## Pseudomonas aeruginosa PA1934 – DUF4354 family protein

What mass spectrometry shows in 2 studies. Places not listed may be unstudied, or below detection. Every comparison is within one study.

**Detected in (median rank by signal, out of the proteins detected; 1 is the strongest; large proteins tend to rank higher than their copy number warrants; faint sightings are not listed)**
  cultured cells (Pseudomonas aeruginosa with Pseudomonas phage phiKZ) | no. 1800 of 2700 (1 study)

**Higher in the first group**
  Pseudomonas aeruginosa cultured in LB medium to early stationary phase | oxaborole-resistant mutant 5 vs wild type | 2× (n=4)
  Pseudomonas aeruginosa cultured in LB medium to early stationary phase | oxaborole-resistant mutant 7 vs wild type | 1.9× (n=4)